# PF3D7_1106900 – Uncharacterized protein, Plasmodium falciparum

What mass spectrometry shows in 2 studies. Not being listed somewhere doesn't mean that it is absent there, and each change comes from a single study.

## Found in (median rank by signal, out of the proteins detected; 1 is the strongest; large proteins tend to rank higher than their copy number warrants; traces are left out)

* stage V gametocytes; #1400 of 2300 (1 study)
* gametocytes; #2800 of 4700 (1 study)
* cultured cells; #2700 of 4100 (1 study)

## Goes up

* Plasmodium falciparum IGP2 gametocytes in cultured human red blood cells | DPL deletion vs wild type, day 6 | 1.8-fold (n=4)
* Plasmodium falciparum IGP2 gametocytes in cultured human red blood cells | DPL deletion vs wild type, day 9 | 1.8-fold (n=4)

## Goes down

* Plasmodium falciparum gametocytes in cultured human red blood cells | GD1 knockout vs wild type, day 5 | 2.9-fold (n=5)